**Tim44 domain-containing protein (MRPL45), Gallus gallus**

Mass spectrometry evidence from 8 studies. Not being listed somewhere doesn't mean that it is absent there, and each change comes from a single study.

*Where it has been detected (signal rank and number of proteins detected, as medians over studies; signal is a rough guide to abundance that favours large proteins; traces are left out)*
chondrogenic micromass culture	rank 1800 of 5900 (1 study)
liver	rank 1800 of 5300 (1 study)
DT40 cells	rank 2200 of 5100 (2 studies, 1900 to 2400)
brain	rank 2600 of 6300 (1 study)
midbrain	rank 2800 of 5800 (1 study)
bursa of Fabricius (Gallus gallus with Reticuloendotheliosis virus)	rank 3500 of 5600 (1 study)

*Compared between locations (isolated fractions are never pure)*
migrasomes (trypsin) vs cell body, in Gallus gallus embryo cells: 1.9-fold higher (n=2)